# nadE, NAD synthase, ammonia-dependent, Haloferax volcanii

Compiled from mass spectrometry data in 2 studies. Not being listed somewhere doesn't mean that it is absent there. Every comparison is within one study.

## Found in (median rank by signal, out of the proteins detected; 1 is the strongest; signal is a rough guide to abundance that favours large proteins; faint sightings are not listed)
cultured cells	rank 240 of 2200 (1 study)

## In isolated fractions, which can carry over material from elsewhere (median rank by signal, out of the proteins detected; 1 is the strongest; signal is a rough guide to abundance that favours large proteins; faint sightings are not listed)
cultured cells, soluble fraction	rank 150 of 2200 (1 study)
cultured cells, membranes	rank 190 of 2200 (1 study)